# TG 22:6_42:8

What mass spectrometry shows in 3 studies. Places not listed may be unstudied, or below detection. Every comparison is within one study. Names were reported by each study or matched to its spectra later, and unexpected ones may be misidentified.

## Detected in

• liver (Mus musculus); 1 study
• liver tumor (Mus musculus); 1 study
• pancreatic tumor cancer cells (Mus musculus); 1 study

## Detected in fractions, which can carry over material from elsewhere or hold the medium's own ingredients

• SH-SY5Y cells, endolysosomes (Homo sapiens); 1 study

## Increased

• high fat diet vs control diet, both PBS injected, in liver of adult male C57BL/6N mice: 6.4x (n=4)
• tumor vs adjacent liver, high fat diet with diethylnitrosamine, in hepatocellular carcinoma tumor tissue of adult male C57BL/6N mice vs liver of adult male C57BL/6N mice: 3.9x (n=4)